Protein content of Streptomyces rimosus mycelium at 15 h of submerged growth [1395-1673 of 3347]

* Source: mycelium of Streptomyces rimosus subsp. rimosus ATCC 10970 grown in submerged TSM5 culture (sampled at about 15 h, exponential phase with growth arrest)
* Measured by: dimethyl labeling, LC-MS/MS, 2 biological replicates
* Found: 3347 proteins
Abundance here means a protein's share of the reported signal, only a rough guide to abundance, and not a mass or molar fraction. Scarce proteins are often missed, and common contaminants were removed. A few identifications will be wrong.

id,protein_name,amount (ppm)
CP048261.1_prot_QST79974.1_1414,glycerophosphodiester phosphodiesterase,38
CP048261.1_prot_QST84564.1_6766,methylmalonyl-CoA mutase,38
CP048261.1_prot_QST85811.1_2153,methyltransferase domain-containing protein,38
CP048261.1_prot_1827,cobyric acid synthase,38
CP048261.1_prot_QST85285.1_7665,SDR family NAD(P)-dependent oxidoreductase,38
CP048261.1_prot_QST82171.1_3990,aminotransferase class I/II-fold pyridoxal phosphate-dependent enzyme,38
CP048261.1_prot_QST86118.1_4755,ABC transporter ATP-binding protein,38
sbnB,"2,3-diaminopropionate biosynthesis protein SbnB",38
CP048261.1_prot_QST82853.1_4768,glyoxalase/bleomycin resistance/dioxygenase family protein,37
alr,alanine racemase,37
CP048261.1_prot_QST82233.1_4057,SseB family protein,37
CP048261.1_prot_QST82768.1_4673,Ppx/GppA family phosphatase,37
CP048261.1_prot_QST86389.1_6927,DUF309 domain-containing protein,37
CP048261.1_prot_QST84852.1_7108,O-methyltransferase,37
CP048261.1_prot_QST82947.1_4875,aldo/keto reductase,37
CP048261.1_prot_QST82057.1_3850,HAD family hydrolase,37
CP048261.1_prot_QST83942.1_6024,NUDIX hydrolase,37
CP048261.1_prot_QST80582.1_2120,glycosyltransferase family 4 protein,37
CP048261.1_prot_QST81651.1_3384,transcriptional regulator,37
modA,molybdate ABC transporter substrate-binding protein,37
CP048261.1_prot_QST82592.1_4473,helix-turn-helix domain-containing protein,37
CP048261.1_prot_QST82939.1_4866,HAD-IC family P-type ATPase,36
CP048261.1_prot_QST81395.1_3086,class I SAM-dependent methyltransferase,36
CP048261.1_prot_QST80650.1_2205,DUF397 domain-containing protein,36
CP048261.1_prot_QST85689.1_1182,PTS fructose transporter subunit IIA,36
CP048261.1_prot_QST81989.1_3768,alpha/beta fold hydrolase,36
CP048261.1_prot_QST83087.1_5040,D-alanyl-D-alanine carboxypeptidase,36
CP048261.1_prot_QST82021.1_3808,RtcB family protein,36
CP048261.1_prot_QST80413.1_1924,carbohydrate kinase,36
trpB,tryptophan synthase subunit beta,36
CP048261.1_prot_QST79811.1_1231,ROK family protein,36
CP048261.1_prot_QST85717.1_1375,phosphatidylinositol mannoside acyltransferase,36
CP048261.1_prot_QST86240.1_5817,,35
CP048261.1_prot_QST83473.1_5492,roadblock/LC7 domain-containing protein,35
CP048262.1_prot_QST86737.1_255,trypsin-like serine protease,35
CP048261.1_prot_QST81980.1_3756,Uma2 family endonuclease,35
CP048261.1_prot_QST83358.1_5356,AarF/ABC1/UbiB kinase family protein,35
CP048261.1_prot_QST80679.1_2239,NAD+ synthase,35
CP048261.1_prot_QST82762.1_4667,hypothetical protein,35
CP048261.1_prot_QST80709.1_2276,bifunctional DNA primase/polymerase,35
CP048261.1_prot_QST80578.1_2115,DUF5304 domain-containing protein,35
CP048261.1_prot_QST82858.1_4773,bifunctional metallophosphatase/5-nucleotidase,35
CP048261.1_prot_QST80966.1_2575,histidine phosphatase family protein,35
CP048261.1_prot_QST80375.1_1883,SUF system NifU family Fe-S cluster assembly protein,35
CP048261.1_prot_QST82982.1_4918,hypothetical protein,34
CP048261.1_prot_QST80947.1_2549,carbon-nitrogen hydrolase family protein,34
CP048261.1_prot_QST80918.1_2514,TerD family protein,34
CP048261.1_prot_QST84991.1_7285,XRE family transcriptional regulator,34
CP048261.1_prot_QST82679.1_4570,arylamine N-acetyltransferase,34
CP048261.1_prot_QST80030.1_1479,RNA methyltransferase,34
CP048261.1_prot_QST84383.1_6551,isochorismatase family protein,34
pgsA,CDP-diacylglycerol--glycerol-3-phosphate 3-phosphatidyltransferase,34
CP048261.1_prot_QST80105.1_1564,hypothetical protein,34
CP048261.1_prot_QST84674.1_6898,MBL fold metallo-hydrolase,34
CP048261.1_prot_QST81054.1_2683,16S rRNA (uracil(1498)-N(3))-methyltransferase,34
CP048261.1_prot_QST86179.1_5254,SpoIIE family protein phosphatase,34
CP048261.1_prot_QST80132.1_1594,dihydrofolate reductase family protein,34
CP048261.1_prot_QST80522.1_2053,mechanosensitive ion channel,34
CP048261.1_prot_QST82123.1_3931,type I restriction endonuclease subunit R,34
CP048261.1_prot_QST79356.1_692,maleylpyruvate isomerase family protein,33
CP048261.1_prot_QST82986.1_4922,STAS domain-containing protein,33
CP048261.1_prot_QST82587.1_4466,FAD-dependent oxidoreductase,33
CP048261.1_prot_QST79353.1_689,alpha/beta hydrolase,33
prmC,peptide chain release factor N(5)-glutamine methyltransferase,33
CP048261.1_prot_QST82763.1_4668,NAD-dependent epimerase/dehydratase family protein,33
CP048261.1_prot_QST86259.1_5988,DEAD/DEAH box helicase,33
CP048261.1_prot_QST83372.1_5371,hypothetical protein,33
CP048261.1_prot_QST83189.1_5160,tetratricopeptide repeat protein,33
CP048261.1_prot_QST82369.1_4211,heme-binding protein,33
eccB,type VII secretion protein EccB,33
CP048261.1_prot_QST83299.1_5288,ABC transporter ATP-binding protein,33
CP048261.1_prot_QST80154.1_1619,amidase,33
CP048261.1_prot_QST80833.1_2415,response regulator transcription factor,33
CP048261.1_prot_QST86227.1_5656,"L,D-transpeptidase",33
CP048261.1_prot_QST85887.1_2726,glutamate 5-kinase,33
CP048261.1_prot_QST83951.1_6033,response regulator transcription factor,33
CP048261.1_prot_QST82218.1_4040,ATP-dependent DNA ligase,32
CP048261.1_prot_QST81972.1_3747,NADH-quinone oxidoreductase subunit B,32
CP048261.1_prot_QST81868.1_3632,holo-ACP synthase,32
CP048261.1_prot_QST81942.1_3713,NADH-quinone oxidoreductase subunit B,32
CP048261.1_prot_QST81051.1_2679,ribonuclease Z,32
CP048261.1_prot_QST84417.1_6586,NUDIX hydrolase,32
CP048261.1_prot_QST81113.1_2755,arsenate reductase family protein,32
narJ,nitrate reductase molybdenum cofactor assembly chaperone,32
CP048261.1_prot_QST84623.1_6839,3-hydroxyacyl-CoA dehydrogenase,32
CP048261.1_prot_QST83666.1_5711,hypothetical protein,32
CP048261.1_prot_QST79828.1_1253,aldolase,32
CP048261.1_prot_QST82554.1_4428,class I SAM-dependent methyltransferase,32
CP048261.1_prot_QST85383.1_7786,VOC family protein,31
CP048261.1_prot_QST83317.1_5310,Sec-independent protein translocase subunit TatB,31
CP048261.1_prot_QST80113.1_1573,SMP-30/gluconolactonase/LRE family protein,31
CP048261.1_prot_QST82120.1_3927,glutamine amidotransferase,31
CP048261.1_prot_QST80949.1_2555,organic hydroperoxide resistance protein,31
CP048261.1_prot_QST85677.1_1082,hypothetical protein,31
CP048261.1_prot_QST79841.1_1266,1-acyl-sn-glycerol-3-phosphate acyltransferase,31
CP048261.1_prot_QST80896.1_2486,alpha/beta fold hydrolase,31
CP048261.1_prot_QST85943.1_3182,formimidoylglutamate deiminase,31
afsQ1,two-component system response regulator AfsQ1,31
CP048261.1_prot_QST85430.1_7850,ester cyclase,31
CP048261.1_prot_QST81997.1_3778,4-hydroxybenzoate octaprenyltransferase,31
CP048261.1_prot_QST79860.1_1286,PH domain-containing protein,31
CP048261.1_prot_QST83179.1_5148,hypothetical protein,31
CP048261.1_prot_QST80382.1_1890,ABC transporter ATP-binding protein,31
CP048261.1_prot_QST79693.1_1087,GntR family transcriptional regulator,30
rox,rifampin monooxygenase,30
CP048261.1_prot_QST79665.1_1056,acetoacetate--CoA ligase,30
CP048261.1_prot_QST85597.1_295,amidase domain-containing protein,30
CP048261.1_prot_QST85371.1_7772,NADP-dependent oxidoreductase,30
CP048261.1_prot_QST82110.1_3913,ABC transporter permease,30
CP048261.1_prot_QST83361.1_5359,stress protein,30
ftsE,cell division ATP-binding protein FtsE,30
CP048261.1_prot_QST83329.1_5324,alpha/beta hydrolase,30
CP048261.1_prot_QST86254.1_5935,hypothetical protein,30
CP048261.1_prot_QST84170.1_6300,thiolase family protein,30
CP048261.1_prot_QST81406.1_3097,TetR/AcrR family transcriptional regulator,30
CP048261.1_prot_QST80278.1_1771,hypothetical protein,30
CP048261.1_prot_QST83964.1_6051,alkaline phosphatase family protein,30
CP048261.1_prot_QST82427.1_4277,copper resistance protein CopC/CopD,30
CP048261.1_prot_QST80934.1_2536,PucR family transcriptional regulator,30
CP048261.1_prot_QST82367.1_4208,GNAT family N-acetyltransferase,30
CP048261.1_prot_QST86191.1_5399,GntR family transcriptional regulator,30
CP048261.1_prot_QST84751.1_6993,EF-hand domain-containing protein,30
CP048261.1_prot_QST82582.1_4461,class I SAM-dependent methyltransferase,30
CP048261.1_prot_QST79990.1_1431,arginine repressor,30
CP048261.1_prot_QST79864.1_1290,"bifunctional 3,4-dihydroxy-2-butanone-4-phosphate synthase/GTP cyclohydrolase II",30
CP048262.1_prot_QST86582.1_64,hypothetical protein,30
CP048261.1_prot_QST81585.1_3301,hypothetical protein,30
CP048261.1_prot_QST80483.1_2011,tryptophan synthase subunit alpha,30
CP048261.1_prot_QST85480.1_7906,HAMP domain-containing protein,30
CP048261.1_prot_QST84541.1_6741,thioesterase,29
CP048261.1_prot_QST85730.1_1526,DUF2800 domain-containing protein,29
CP048261.1_prot_QST83987.1_6077,response regulator,29
CP048261.1_prot_QST81234.1_2900,acyl-CoA dehydrogenase,29
CP048261.1_prot_QST81711.1_3451,hypothetical protein,29
CP048261.1_prot_QST84191.1_6327,metallophosphoesterase,29
CP048261.1_prot_QST83994.1_6087,APC family permease,29
CP048261.1_prot_QST80574.1_2110,alpha/beta fold hydrolase,29
CP048261.1_prot_QST86329.1_6458,AMP-binding protein,29
CP048261.1_prot_QST79523.1_887,hypothetical protein,29
CP048261.1_prot_QST79292.1_617,cation-translocating P-type ATPase,29
CP048261.1_prot_QST82142.1_3954,carbon monoxide dehydrogenase subunit G,29
CP048261.1_prot_QST82728.1_4627,hypothetical protein,29
CP048261.1_prot_QST84550.1_6752,aldehyde dehydrogenase family protein,29
CP048261.1_prot_QST83878.1_5951,SpoIIE family protein phosphatase,29
CP048261.1_prot_QST82841.1_4754,ABC transporter ATP-binding protein,29
dhbC,isochorismate synthase DhbC,28
CP048261.1_prot_QST83369.1_5367,PDZ domain-containing protein,28
hpnC,squalene synthase HpnC,28
CP048261.1_prot_QST80374.1_1882,metal-sulfur cluster assembly factor,28
CP048261.1_prot_QST82680.1_4571,RidA family protein,28
CP048262.1_prot_QST86724.1_236,hypothetical protein,28
CP048261.1_prot_QST84825.1_7071,2-hydroxyacid dehydrogenase,28
CP048261.1_prot_QST84908.1_7181,lactonase family protein,28
CP048261.1_prot_QST84964.1_7248,helix-turn-helix transcriptional regulator,28
CP048261.1_prot_QST83835.1_5903,kinase,28
CP048261.1_prot_QST84761.1_7003,universal stress protein,28
CP048261.1_prot_QST86047.1_4051,Uma2 family endonuclease,28
CP048261.1_prot_QST79626.1_1012,pyridoxal phosphate-dependent aminotransferase,28
CP048261.1_prot_QST79499.1_860,ornithine decarboxylase,28
CP048261.1_prot_QST82150.1_3963,TIGR03618 family F420-dependent PPOX class oxidoreductase,28
asnB,asparagine synthase (glutamine-hydrolyzing),28
CP048261.1_prot_QST82843.1_4757,response regulator transcription factor,28
CP048261.1_prot_QST84091.1_6204,cell division protein SepF,28
CP048262.1_prot_QST86761.1_6,helix-turn-helix transcriptional regulator,28
CP048261.1_prot_QST85612.1_421,EF-hand domain-containing protein,28
CP048261.1_prot_QST79694.1_1088,LamB/YcsF family protein,27
CP048261.1_prot_QST82155.1_3969,(Fe-S)-binding protein,27
rfaE2,D-glycero-beta-D-manno-heptose 1-phosphate adenylyltransferase,27
CP048261.1_prot_QST83654.1_5696,cysteine desulfurase,27
CP048261.1_prot_QST84696.1_6931,DUF427 domain-containing protein,27
tilS,tRNA lysidine(34) synthetase TilS,27
CP048261.1_prot_QST80571.1_2107,response regulator transcription factor,27
CP048261.1_prot_QST83657.1_5700,aldo/keto reductase,27
trmB,tRNA (guanosine(46)-N7)-methyltransferase TrmB,27
CP048261.1_prot_QST79689.1_1083,hypothetical protein,27
CP048261.1_prot_QST84320.1_6479,GNAT family N-acetyltransferase,27
CP048261.1_prot_QST81837.1_3597,nucleotide sugar dehydrogenase,27
CP048261.1_prot_QST83408.1_5411,diacylglycerol kinase family lipid kinase,27
CP048261.1_prot_QST83490.1_5512,sugar phosphate isomerase/epimerase,27
recR,recombination protein RecR,27
uvrC,excinuclease ABC subunit UvrC,27
narI,respiratory nitrate reductase subunit gamma,26
CP048261.1_prot_QST84903.1_7176,virginiamycin B lyase,26
hpnD,presqualene diphosphate synthase HpnD,26
CP048261.1_prot_QST82305.1_4141,aminodeoxychorismate/anthranilate synthase component II,26
CP048261.1_prot_QST83156.1_5122,MOSC domain-containing protein,26
CP048261.1_prot_QST80294.1_1790,TldD/PmbA family protein,26
CP048261.1_prot_QST84183.1_6313,peptidyl-tRNA hydrolase,26
CP048261.1_prot_QST82839.1_4751,DUF2993 domain-containing protein,26
CP048261.1_prot_QST84398.1_6567,TIGR03842 family LLM class F420-dependent oxidoreductase,26
CP048261.1_prot_QST84669.1_6890,tyrosine-protein phosphatase,26
CP048261.1_prot_QST85173.1_7534,AMP-binding protein,26
CP048261.1_prot_QST80891.1_2481,class I SAM-dependent methyltransferase,26
hisI,phosphoribosyl-AMP cyclohydrolase,26
CP048261.1_prot_QST86194.1_5413,RNA polymerase sigma factor SigF,26
CP048261.1_prot_QST83906.1_5984,amino acid ABC transporter ATP-binding protein,26
CP048261.1_prot_QST83525.1_5553,response regulator transcription factor,26
miaA,tRNA (adenosine(37)-N6)-dimethylallyltransferase MiaA,26
CP048262.1_prot_QST86670.1_173,GntR family transcriptional regulator,26
CP048261.1_prot_QST81801.1_3554,serine/threonine-protein kinase,26
CP048261.1_prot_QST83074.1_5024,carboxymuconolactone decarboxylase family protein,26
hrcA,heat-inducible transcriptional repressor HrcA,26
CP048261.1_prot_QST80544.1_2079,DUF3040 domain-containing protein,26
CP048261.1_prot_QST82870.1_4786,YbjN domain-containing protein,26
CP048262.1_prot_QST86566.1_44,M28 family peptidase,25
CP048261.1_prot_QST83830.1_5898,site-2 protease family protein,25
CP048261.1_prot_QST86308.1_6324,response regulator transcription factor,25
CP048261.1_prot_QST78971.1_232,TauD/TfdA family dioxygenase,25
CP048261.1_prot_QST85883.1_2701,arylamine N-acetyltransferase,25
CP048261.1_prot_6282,ROK family transcriptional regulator,25
CP048261.1_prot_QST79052.1_332,hypothetical protein,25
moaA,"GTP 3,8-cyclase MoaA",25
CP048261.1_prot_QST85384.1_7787,FxsA family protein,25
CP048261.1_prot_QST83326.1_5321,PHP domain-containing protein,25
CP048261.1_prot_QST81558.1_3271,4-(cytidine 5-diphospho)-2-C-methyl-D-erythritol kinase,25
CP048261.1_prot_QST82926.1_4850,DNA-binding protein,25
CP048261.1_prot_QST82619.1_4507,ArsA family ATPase,25
CP048261.1_prot_QST81293.1_2968,TIGR03364 family FAD-dependent oxidoreductase,25
CP048261.1_prot_QST84226.1_6372,trypsin-like peptidase domain-containing protein,25
CP048261.1_prot_QST82006.1_3789,cytochrome c biogenesis protein ResB,25
CP048261.1_prot_QST86517.1_7911,methyltransferase domain-containing protein,24
CP048261.1_prot_QST85802.1_2069,phospho-N-acetylmuramoyl-pentapeptide-transferase,24
CP048261.1_prot_QST81192.1_2851,alpha/beta fold hydrolase,24
CP048261.1_prot_QST81955.1_3729,NAD(P)/FAD-dependent oxidoreductase,24
CP048261.1_prot_QST85387.1_7790,LLM class F420-dependent oxidoreductase,24
CP048261.1_prot_QST84298.1_6455,PRC-barrel domain containing protein,24
CP048261.1_prot_QST79962.1_1402,RNA methyltransferase,24
CP048261.1_prot_QST80041.1_1491,aldehyde dehydrogenase,24
mug,G/U mismatch-specific DNA glycosylase,24
CP048261.1_prot_QST86005.1_3746,NADH-quinone oxidoreductase subunit C,24
CP048261.1_prot_QST80471.1_1996,PPOX class F420-dependent oxidoreductase,24
CP048261.1_prot_QST86232.1_5706,methionine synthase,24
CP048261.1_prot_QST79924.1_1359,peptidylprolyl isomerase,24
CP048261.1_prot_QST80450.1_1972,SIMPL domain-containing protein,24
CP048261.1_prot_QST81279.1_2952,C40 family peptidase,24
CP048261.1_prot_QST84427.1_6599,TetR family transcriptional regulator,24
CP048261.1_prot_QST84389.1_6557,FAD-dependent oxidoreductase,24
CP048261.1_prot_QST82922.1_4845,AAA family ATPase,24
CP048261.1_prot_QST86200.1_5454,amino acid ABC transporter ATP-binding protein,23
CP048261.1_prot_QST85684.1_1148,DinB family protein,23
CP048261.1_prot_QST86045.1_4039,NADP-dependent oxidoreductase,23
CP048261.1_prot_QST84655.1_6875,CDP-alcohol phosphatidyltransferase family protein,23
CP048261.1_prot_QST86051.1_4104,molybdopterin molybdotransferase MoeA,23
CP048261.1_prot_QST81621.1_3347,GntR family transcriptional regulator,23
CP048261.1_prot_QST81865.1_3629,alpha/beta hydrolase,23
CP048261.1_prot_QST78946.1_204,RidA family protein,23
CP048261.1_prot_QST83352.1_5350,mycoredoxin,23
CP048262.1_prot_QST86671.1_175,guanylate kinase,23
hydA,dihydropyrimidinase,23
CP048261.1_prot_QST83416.1_5422,glutaminase,23
CP048261.1_prot_QST82719.1_4617,DUF2156 domain-containing protein,23
CP048261.1_prot_QST78972.1_233,non-ribosomal peptide synthetase,23
CP048261.1_prot_QST79862.1_1288,phosphoribosyl-ATP diphosphatase,23
CP048261.1_prot_QST86245.1_5845,TetR/AcrR family transcriptional regulator,23
CP048261.1_prot_QST80205.1_1688,cell division protein SepF,23
CP048261.1_prot_QST79083.1_369,SRPBCC family protein,23
CP048261.1_prot_QST81168.1_2818,FHA domain-containing protein,23
CP048261.1_prot_QST80258.1_1748,TlyA family RNA methyltransferase,23
CP048261.1_prot_QST83558.1_5589,DUF3817 domain-containing protein,23
CP048261.1_prot_QST81046.1_2674,6-phospho-beta-glucosidase,23
CP048261.1_prot_QST81999.1_3780,PLDc_N domain-containing protein,23
CP048261.1_prot_QST80322.1_1819,glyoxalase,23
CP048261.1_prot_QST80845.1_2429,class I SAM-dependent methyltransferase,23
CP048261.1_prot_QST82920.1_4843,hypothetical protein,23
CP048261.1_prot_QST86040.1_3973,YIP1 family protein,22
CP048261.1_prot_QST81870.1_3634,type I pantothenate kinase,22
CP048261.1_prot_QST81652.1_3385,hypothetical protein,22
radA,DNA repair protein RadA,22
CP048261.1_prot_QST80928.1_2525,TetR family transcriptional regulator,22
CP048261.1_prot_QST82943.1_4870,MarR family transcriptional regulator,22
CP048261.1_prot_QST86335.1_6502,GntR family transcriptional regulator,22
CP048261.1_prot_QST84510.1_6697,GntR family transcriptional regulator,22
CP048261.1_prot_QST83492.1_5516,acyl carrier protein,22
CP048261.1_prot_QST81875.1_3640,ABC-F family ATP-binding cassette domain-containing protein,22
CP048261.1_prot_QST84613.1_6827,cytochrome P450,22
CP048261.1_prot_QST81566.1_3279,penicillin-binding protein,22
CP048261.1_prot_QST83861.1_5933,ATP-binding protein,22
CP048261.1_prot_QST81019.1_2642,TetR/AcrR family transcriptional regulator,22
CP048261.1_prot_QST79586.1_963,hypothetical protein,22